Title: Sus scrofa SYT7 – Synaptotagmin 7

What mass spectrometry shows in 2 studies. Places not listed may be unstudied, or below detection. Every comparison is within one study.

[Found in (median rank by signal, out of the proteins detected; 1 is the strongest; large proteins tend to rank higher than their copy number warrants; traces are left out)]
- caudate nucleus; no. 1500 of 5100 (1 study)
- cerebral cortex; no. 1500 of 4600 (1 study)
- pituitary gland; no. 2100 of 6400 (1 study)